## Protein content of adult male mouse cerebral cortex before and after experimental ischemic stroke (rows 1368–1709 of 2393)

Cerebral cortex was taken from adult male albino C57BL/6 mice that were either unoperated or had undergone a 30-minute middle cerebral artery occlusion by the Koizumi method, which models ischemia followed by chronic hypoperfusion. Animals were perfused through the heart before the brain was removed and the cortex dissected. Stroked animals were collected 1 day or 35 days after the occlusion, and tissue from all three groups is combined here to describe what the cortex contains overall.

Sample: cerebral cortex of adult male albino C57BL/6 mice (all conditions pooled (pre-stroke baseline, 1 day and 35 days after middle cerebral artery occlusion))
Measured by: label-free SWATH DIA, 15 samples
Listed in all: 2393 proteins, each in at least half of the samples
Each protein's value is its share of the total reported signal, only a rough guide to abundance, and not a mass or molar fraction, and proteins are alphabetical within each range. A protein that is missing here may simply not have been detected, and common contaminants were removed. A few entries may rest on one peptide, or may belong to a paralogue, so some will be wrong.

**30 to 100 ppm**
gene	protein name
Abcb7	Iron-sulfur clusters transporter ABCB7, mitochondrial
Abcb8	Mitochondrial potassium channel ATP-binding subunit
Abcd3	ATP-binding cassette sub-family D member 3
Abi1	Abl interactor 1
Ablim1	Actin-binding LIM protein 1
Acaa1a	3-ketoacyl-CoA thiolase A, peroxisomal
Acad8	Isobutyryl-CoA dehydrogenase, mitochondrial
Acot11	Acyl-coenzyme A thioesterase 11
Acp1	Low molecular weight phosphotyrosine protein phosphatase
Adk	Adenosine kinase
Adss2	Adenylosuccinate synthetase isozyme 2
Aip	AH receptor-interacting protein
Ajm1	Apical junction component 1 homolog
Ak2	Adenylate kinase 2, mitochondrial
Alad	Delta-aminolevulinic acid dehydratase
Aldh1b1	Aldehyde dehydrogenase X, mitochondrial
Aldh3a2	Aldehyde dehydrogenase family 3 member A2
Ap1s1	AP-1 complex subunit sigma-1A
Api5	Apoptosis inhibitor 5
Aplp1	Amyloid beta precursor like protein 1
Apmap	Adipocyte plasma membrane-associated protein
Arcn1	Coatomer subunit delta
Arf5	ADP-ribosylation factor 5
Arfip2	Arfaptin-2
Arhgap32	Rho GTPase-activating protein 32
Arhgap44	Rho GTPase-activating protein 44
Arhgef12	Rho guanine nucleotide exchange factor 12
Arhgef7	Rho guanine nucleotide exchange factor 7
Arl1	ADP-ribosylation factor-like protein 1
Arl3	ADP-ribosylation factor-like protein 3
Arl8b	ADP-ribosylation factor-like protein 8B
Arsb	Arylsulfatase B
Asap1	Arf-GAP with SH3 domain, ANK repeat and PH domain-containing protein 1
Asns	Asparagine synthetase [glutamine-hydrolyzing]
Atad1	Outer mitochondrial transmembrane helix translocase
Atad3a	ATPase family AAA domain-containing protein 3A
Atcay	Caytaxin
Atg3	Ubiquitin-like-conjugating enzyme ATG3
Atl2	Atlastin-2
Atp5f1e	ATP synthase F(1) complex subunit epsilon, mitochondrial
Bag5	BAG family molecular chaperone regulator 5
Blvra	Biliverdin reductase A
Bzw1	eIF5-mimic protein 2
Cacnb3	Voltage-dependent L-type calcium channel subunit beta-3
Cacng8	Voltage-dependent calcium channel gamma-8 subunit
Cadps2	Calcium-dependent secretion activator 2
Camk4	Calcium/calmodulin-dependent protein kinase type IV
Camkk2	Calcium/calmodulin-dependent protein kinase kinase 2
Camsap3	Calmodulin-regulated spectrin-associated protein 3
Capza1	F-actin-capping protein subunit alpha-1
Ccar2	Cell cycle and apoptosis regulator protein 2
Cdc42bpb	Serine/threonine-protein kinase MRCK beta
Cdh2	Cadherin-2
Cdk14	Cyclin-dependent kinase 14
Cdk5	Cyclin-dependent kinase 5
Celf2	CUGBP Elav-like family member 2
Cep170b	Centrosomal protein of 170 kDa protein B
Chchd6	MICOS complex subunit Mic25
Chid1	Chitinase domain-containing protein 1
Ckap5	Cytoskeleton-associated protein 5
Clint1	Clathrin interactor 1
Clpp	ATP-dependent Clp protease proteolytic subunit, mitochondrial
Cnnm1	Metal transporter CNNM1
Comtd1	Catechol O-methyltransferase domain-containing protein 1
Copb1	Coatomer subunit beta
Copg1	Coatomer subunit gamma-1
Cops8	COP9 signalosome complex subunit 8
Coq9	Ubiquinone biosynthesis protein COQ9, mitochondrial
Coro1b	Coronin-1B
Cox7c	Cytochrome c oxidase subunit 7C, mitochondrial
Crat	Carnitine O-acetyltransferase
Cryz	Quinone oxidoreductase
Csnk2a2	Casein kinase II subunit alpha'
Cspg5	Chondroitin sulfate proteoglycan 5
Cul1	Cullin-1
Cul2	Cullin-2
Cul5	Cullin-5
Ddi2	Protein DDI1 homolog 2
Ddx17	Probable ATP-dependent RNA helicase DDX17
Dgke	Diacylglycerol kinase epsilon
Dgkh	Diacylglycerol kinase eta
Dgki	Diacylglycerol kinase iota
Dip2b	Disco-interacting protein 2 homolog B
Dis3l2	DIS3-like exonuclease 2
Dlgap1	Disks large-associated protein 1
Dlgap2	Disks large-associated protein 2
Dlgap3	Disks large-associated protein 3
Dlgap4	Disks large-associated protein 4
Dnajb2	DnaJ homolog subfamily B member 2
Dnajb6	DnaJ homolog subfamily B member 6
Dusp3	Dual specificity protein phosphatase 3
Dynll1	Dynein light chain 1, cytoplasmic
Dynll2	Dynein light chain 2, cytoplasmic
Ehd4	EH domain-containing protein 4
Eif2s2	Eukaryotic translation initiation factor 2 subunit 2
Eif3b	Eukaryotic translation initiation factor 3 subunit B
Eif3c	Eukaryotic translation initiation factor 3 subunit C
Eif3d	Eukaryotic translation initiation factor 3 subunit D
Eif3i	Eukaryotic translation initiation factor 3 subunit I
Eif4a3	Eukaryotic initiation factor 4A-III
Eif4g1	Eukaryotic translation initiation factor 4 gamma 1
Elob	Elongin-B
Eloc	Elongin-C
Emc1	ER membrane protein complex subunit 1
Emd	Emerin
Epha4	Ephrin type-A receptor 4
Ergic1	Endoplasmic reticulum-Golgi intermediate compartment protein 1
Ermn	Ermin
Esyt2	Extended synaptotagmin-2
Ethe1	Persulfide dioxygenase ETHE1, mitochondrial
Ewsr1	RNA-binding protein EWS
Exoc3	Exocyst complex component 3
Exoc4	Exocyst complex component 4
Exoc5	Exocyst complex component 5
Exoc7	Exocyst complex component 7
Fahd1	Oxaloacetate tautomerase FAHD1, mitochondrial
Fahd2a	Oxaloacetate tautomerase Fahd2a, mitochondrial
FAM120A	Constitutive coactivator of PPAR-gamma-like protein 1
Fam210a	Protein FAM210A
Fam81a	Protein FAM81A
Fau	Ubiquitin-like FUBI-ribosomal protein eS30 fusion protein
Fbl	rRNA 2'-O-methyltransferase fibrillarin
Fdps	Farnesyl pyrophosphate synthase
Fgf12	Fibroblast growth factor 12
Fkbp8	Peptidyl-prolyl cis-trans isomerase FKBP8
Ftl1	Ferritin light chain 1
Fubp1	Far upstream element-binding protein 1
Fxyd1	Phospholemman
Gabbr2	Gamma-aminobutyric acid type B receptor subunit 2
Gabra2	Gamma-aminobutyric acid receptor subunit alpha-2
Gabrb3	Gamma-aminobutyric acid receptor subunit beta-3
Gclc	Glutamate--cysteine ligase catalytic subunit
Ggt7	Glutathione hydrolase 7
Gja1	Gap junction alpha-1 protein
Glmn	Glomulin
Glrx	Glutaredoxin-1
Gmppb	Mannose-1-phosphate guanylyltransferase catalytic subunit beta
Gng4	Guanine nucleotide-binding protein G(I)/G(S)/G(O) subunit gamma-4
Gnpda1	Glucosamine-6-phosphate deaminase 1
Gpd1	Glycerol-3-phosphate dehydrogenase [NAD(+)], cytoplasmic
Gpr37l1	G-protein coupled receptor 37-like 1
Grk2	Beta-adrenergic receptor kinase 1
Grm5	Metabotropic glutamate receptor 5
Gspt1	Eukaryotic peptide chain release factor GTP-binding subunit ERF3A
Gstm7	Glutathione S-transferase Mu 7
Gucy1a1	Guanylate cyclase soluble subunit alpha-1
H1-5	Histone H1.5
Hdac2	Histone deacetylase 2
Hip1r	Huntingtin-interacting protein 1-related protein
Hmgcl	Hydroxymethylglutaryl-CoA lyase, mitochondrial
Hnmt	Histamine N-methyltransferase
Hnrnpll	Heterogeneous nuclear ribonucleoprotein L-like
Homer2	Homer protein homolog 2
Hook3	Protein Hook homolog 3
Hpcal1	Hippocalcin-like protein 1
Iars1	Isoleucine--tRNA ligase, cytoplasmic
Ide	Insulin-degrading enzyme
Impact	Protein IMPACT
Iqsec2	IQ motif and SEC7 domain-containing protein 2
Irgq	Immunity-related GTPase family Q protein
Itsn1	Intersectin-1
Kcnab1	Voltage-gated potassium channel subunit beta-1
Kcnq2	Potassium voltage-gated channel subfamily KQT member 2
Kif1a	Kinesin-like protein KIF1A
Kif3b	Kinesin-like protein KIF3B
Kifap3	Kinesin-associated protein 3
Kpna4	Importin subunit alpha-3
Lamb2	Laminin subunit beta-2
Lamc1	Laminin subunit gamma-1
Lamp1	Lysosome-associated membrane glycoprotein 1
Lin7a	Protein lin-7 homolog A
Lman2	Vesicular integral-membrane protein VIP36
Lpcat4	Lysophospholipid acyltransferase LPCAT4
Lpgat1	Acyl-CoA:lysophosphatidylglycerol acyltransferase 1
Lrp1	Prolow-density lipoprotein receptor-related protein 1
Lrpap1	Alpha-2-macroglobulin receptor-associated protein
Luc7l	Putative RNA-binding protein Luc7-like 1
Luc7l3	Luc7-like protein 3
Lypla2	Acyl-protein thioesterase 2
Macrod1	ADP-ribose glycohydrolase MACROD1
Macroh2a2	Core histone macro-H2A.2
Map7d2	MAP7 domain-containing protein 2
Mars1	Methionine--tRNA ligase, cytoplasmic
Mccc2	Methylcrotonoyl-CoA carboxylase beta chain, mitochondrial
Me2	NAD-dependent malic enzyme, mitochondrial
Megf8	Multiple epidermal growth factor-like domains protein 8
Mfn2	Mitofusin-2
Mlf2	Myeloid leukemia factor 2
Mon2	Protein MON2 homolog
Mpp1	55 kDa erythrocyte membrane protein
Msra	Mitochondrial peptide methionine sulfoxide reductase
mt-Co3	Cytochrome c oxidase subunit 3
Mtarc2	Mitochondrial amidoxime reducing component 2
Mtfp1	Mitochondrial fission process protein 1
Mtor	Serine/threonine-protein kinase mTOR
Myh11	Myosin-11
Myo18a	Unconventional myosin-XVIIIa
Myo6	Unconventional myosin-VI
Naa15	N-alpha-acetyltransferase 15, NatA auxiliary subunit
Ndel1	Nuclear distribution protein nudE-like 1
Ndrg4	Protein NDRG4
Ndufa7	NADH dehydrogenase [ubiquinone] 1 alpha subcomplex subunit 7
Ndufb11	NADH dehydrogenase [ubiquinone] 1 beta subcomplex subunit 11, mitochondrial
Ndufb7	NADH dehydrogenase [ubiquinone] 1 beta subcomplex subunit 7
Nedd4l	E3 ubiquitin-protein ligase NEDD4-like
Nfu1	NFU1 iron-sulfur cluster scaffold homolog, mitochondrial
Nmt2	Glycylpeptide N-tetradecanoyltransferase 2
Nomo1	BOS complex subunit NOMO1
Nop58	Nucleolar protein 58
Ociad2	OCIA domain-containing protein 2
Opa3	Optic atrophy 3 protein homolog
Oxsr1	Serine/threonine-protein kinase OSR1
Pabpn1	Polyadenylate-binding protein 2
Pak5	Serine/threonine-protein kinase PAK 5
Pcyox1l	Prenylcysteine oxidase 1-like
Pdcd10	Programmed cell death protein 10
Pde4d	3',5'-cyclic-AMP phosphodiesterase 4D
Pdk2	[Pyruvate dehydrogenase (acetyl-transferring)] kinase isozyme 2, mitochondrial
Pepd	Xaa-Pro dipeptidase
Pgbd5	PiggyBac transposable element-derived protein 5
Pgs1	CDP-diacylglycerol--glycerol-3-phosphate 3-phosphatidyltransferase, mitochondrial
Phactr1	Phosphatase and actin regulator 1
Pick1	PRKCA-binding protein
Pithd1	PITH domain-containing protein 1
Pitpnc1	Cytoplasmic phosphatidylinositol transfer protein 1
Pitrm1	Presequence protease, mitochondrial
Plcl2	Inactive phospholipase C-like protein 2
Plcxd3	PI-PLC X domain-containing protein 3
Plekha6	Pleckstrin homology domain-containing family A member 6
Pmm1	Phosphomannomutase 1
Ppm1a	Protein phosphatase 1A
Ppp2r5b	Serine/threonine-protein phosphatase 2A 56 kDa regulatory subunit beta isoform
Prkar1b	cAMP-dependent protein kinase type I-beta regulatory subunit
Prkcsh	Glucosidase 2 subunit beta
Prmt5	Protein arginine N-methyltransferase 5
Prpsap1	Phosphoribosyl pyrophosphate synthase-associated protein 1
Pspc1	Paraspeckle component 1
Ptges2	Prostaglandin E synthase 2
Ptgr2	Prostaglandin reductase 2
Ptpn9	Tyrosine-protein phosphatase non-receptor type 9
Ptrh2	Peptidyl-tRNA hydrolase 2, mitochondrial
Q91V76	Ester hydrolase C11orf54 homolog
Rab4b	Ras-related protein Rab-4B
Rab8a	Ras-related protein Rab-8A
Rab8b	Ras-related protein Rab-8B
Rabep1	Rab GTPase-binding effector protein 1
Rabgap1	Rab GTPase-activating protein 1
Rangap1	Ran GTPase-activating protein 1
Rap1gap2	Rap1 GTPase-activating protein 2
Rasgrf2	Ras-specific guanine nucleotide-releasing factor 2
Rcn2	Reticulocalbin-2
Reep5	Receptor expression-enhancing protein 5
Rheb	GTP-binding protein Rheb
Rimbp2	RIMS-binding protein 2
Rnf14	E3 ubiquitin-protein ligase RNF14
Rpl23	Large ribosomal subunit protein uL14
Rpl29	Large ribosomal subunit protein eL29
Rpl36	Large ribosomal subunit protein eL36
Rpl5	Large ribosomal subunit protein uL18
Rpl8	Large ribosomal subunit protein uL2
Rps12	Small ribosomal subunit protein eS12
Rps17	Small ribosomal subunit protein eS17
Rps28	Small ribosomal subunit protein eS28
Rps5	Small ribosomal subunit protein uS7
Ruvbl1	RuvB-like 1
Ruvbl2	RuvB-like 2
Ryr2	Ryanodine receptor 2
Sar1b	Small COPII coat GTPase SAR1B
Selenbp1	Methanethiol oxidase
Setd7	Histone-lysine N-methyltransferase SETD7
Sf3a3	Splicing factor 3A subunit 3
Sf3b1	Splicing factor 3B subunit 1
Sgsm1	Small G protein signaling modulator 1
Sgta	Small glutamine-rich tetratricopeptide repeat-containing protein alpha
Sh3bgrl	Adapter Sh3bgrl
Sh3bgrl2	SH3 domain-binding glutamic acid-rich-like protein 2
Shank1	SH3 and multiple ankyrin repeat domains protein 1
Shisa4	Protein shisa-4
Shisa7	Protein shisa-7
Shroom2	Protein Shroom2
Sipa1l1	Signal-induced proliferation-associated 1-like protein 1
Skt	Sickle tail protein
Slc25a51	Mitochondrial nicotinamide adenine dinucleotide transporter SLC25A51
Slc2a1	Solute carrier family 2, facilitated glucose transporter member 1
Slc6a7	Sodium-dependent proline transporter
Snrpd3	Small nuclear ribonucleoprotein Sm D3
Snrpe	Small nuclear ribonucleoprotein E
Snta1	Alpha-1-syntrophin
Snx1	Sorting nexin-1
Snx12	Sorting nexin-12
Snx3	Sorting nexin-3
Snx4	Sorting nexin-4
Sptb	Spectrin beta chain, erythrocytic
Srgap2	SLIT-ROBO Rho GTPase-activating protein 2
Srm	Spermidine synthase
Srpk2	SRSF protein kinase 2
Srrt	Serrate RNA effector molecule homolog
Srsf7	Serine/arginine-rich splicing factor 7
Ssr1	Translocon-associated protein subunit alpha
Ssr4	Translocon-associated protein subunit delta
Stam	Signal transducing adapter molecule 1
Stoml2	Stomatin-like protein 2, mitochondrial
Stt3b	Dolichyl-diphosphooligosaccharide--protein glycosyltransferase subunit STT3B
Stum	Protein stum homolog
Stxbp5	Syntaxin-binding protein 5
Sugt1	Protein SGT1 homolog
Syt2	Synaptotagmin-2
Tars1	Threonine--tRNA ligase 1, cytoplasmic
Tbc1d10b	TBC1 domain family member 10B
Tbc1d15	TBC1 domain family member 15
Tf	Serotransferrin
Thnsl1	Threonine synthase-like 1
Tial1	Nucleolysin TIAR
Tigar	Fructose-2,6-bisphosphatase TIGAR
Timm29	Mitochondrial import inner membrane translocase subunit Tim29
Tjp1	Tight junction protein 1
Tln1	Talin-1
Tmed2	Transmembrane emp24 domain-containing protein 2
Tmem35a	Novel acetylcholine receptor chaperone
Trappc2	Trafficking protein particle complex subunit 2
Trappc3	Trafficking protein particle complex subunit 3
Trim46	Tripartite motif-containing protein 46
Tsn	Translin
Tspan2	Tetraspanin-2
Twf1	Twinfilin-1
Txn2	Thioredoxin, mitochondrial
U2af2	Splicing factor U2AF 65 kDa subunit
Uba5	Ubiquitin-like modifier-activating enzyme 5
Ubap2l	Ubiquitin-associated protein 2-like
Ube2k	Ubiquitin-conjugating enzyme E2 K
Ube2v1	Ubiquitin-conjugating enzyme E2 variant 1
Ube3a	Ubiquitin-protein ligase E3A
Ube4b	Ubiquitin conjugation factor E4 B
Ubr4	E3 ubiquitin-protein ligase UBR4
Uqcrh	Cytochrome b-c1 complex subunit 6, mitochondrial
Vps11	Vacuolar protein sorting-associated protein 11 homolog
Vps26a	Vacuolar protein sorting-associated protein 26A
Vps29	Vacuolar protein sorting-associated protein 29
Vps50	Syndetin
Wasf3	Actin-binding protein WASF3
Wbp2	WW domain-binding protein 2
Yars1	Tyrosine--tRNA ligase, cytoplasmic